## Fjoh_1159 Zinc metalloprotease, Flavobacterium johnsoniae

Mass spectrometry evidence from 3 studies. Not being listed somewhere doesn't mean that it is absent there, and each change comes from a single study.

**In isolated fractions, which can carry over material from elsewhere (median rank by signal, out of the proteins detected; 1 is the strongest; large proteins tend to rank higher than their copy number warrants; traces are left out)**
• cultured cells, membranes: #100 of 1700 (2 studies, 91 to 120)
• cultured cells, outer membrane: #430 of 1800 (1 study)
• cultured cells, soluble fraction: #520 of 2400 (1 study)